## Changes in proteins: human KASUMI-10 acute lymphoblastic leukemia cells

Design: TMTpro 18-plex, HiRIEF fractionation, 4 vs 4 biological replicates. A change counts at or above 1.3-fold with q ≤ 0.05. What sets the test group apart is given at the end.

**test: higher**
ZFP36L1 (mRNA decay activator protein ZFP36L1) [Q07352]: 1.8×, 4/4 agree; CDKN1A (Cyclin-dependent kinase inhibitor 1) [P38936]: 1.6×, 4/4 agree; ZFAND5 (AN1-type zinc finger protein 5) [O76080]: 1.6×, 4/4 agree; GABARAPL1 (Gamma-aminobutyric acid receptor-associated protein-like 1) [Q9H0R8]: 1.6×, 4/4 agree; HERPUD1 (Homocysteine-responsive endoplasmic reticulum-resident ubiquitin-like domain member 1 protein) [Q15011]: 1.5×, 4/4 agree; NFE2L2 (Nuclear factor erythroid 2-related factor 2) [Q16236]: 1.5×, 4/4 agree; XBP1 (X-box-binding protein 1) [P17861]: 1.4×, 4/4 agree; CEBPB (CCAAT/enhancer-binding protein beta) [P17676]: 1.4×, 4/4 agree; SDHAF1 (Succinate dehydrogenase assembly factor 1, mitochondrial) [A6NFY7]: 1.4×, 4/4 agree; SOX4 (Transcription factor SOX-4) [Q06945]: 1.4×, 4/4 agree.
MARCHF7 (E3 ubiquitin-protein ligase MARCHF7) [Q9H992]: 1.4×, 4/4 agree; DNAJB9 (DnaJ homolog subfamily B member 9) [Q9UBS3]: 1.4×, 4/4 agree; AKIRIN1 (Akirin-1) [Q9H9L7]: 1.3×, 4/4 agree; HMOX1 (Heme oxygenase 1) [P09601]: 1.3×, 4/4 agree; BCL6 (B-cell lymphoma 6 protein) [P41182]: 1.3×, 4/4 agree; ST8SIA4 (CMP-N-acetylneuraminate-poly-alpha-2,8-sialyltransferase) [Q92187]: 1.3×, 4/4 agree; RAB30 (Ras-related protein Rab-30) [Q15771]: 1.3×, 4/4 agree; APPBP2 (Amyloid protein-binding protein 2) [Q92624]: 1.3×, 4/4 agree; IRX2 (Iroquois-class homeodomain protein IRX-2) [Q9BZI1]: 1.3×, 4/4 agree; FGFRL1 (Fibroblast growth factor receptor-like 1) [Q8N441]: 1.3×, 4/4 agree.

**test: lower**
EEF2K (Eukaryotic elongation factor 2 kinase) [O00418]: 1.3×, 4/4 agree.

The two groups: triciribine (6 h) vs DMSO (6 h). Human KASUMI-10 acute lymphoblastic leukemia cells were exposed for 6 h to 1 µM triciribine or DMSO vehicle, and their whole-cell proteomes were compared. Triciribine becomes active after adenosine kinase converts it to a monophosphate. This metabolite acts as an antimetabolite affecting nucleotide metabolism, DNA replication and protein synthesis. Although triciribine is commonly described as an Akt inhibitor, it did not consistently suppress Akt signaling in this study.

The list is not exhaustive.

HERPUD1, XBP1 and DNAJB9 all increase, which points to an early unfolded protein response in the endoplasmic reticulum. The cell-cycle inhibitor p21 (CDKN1A) rises, as do the oxidative-stress proteins NFE2L2 and heme oxygenase 1.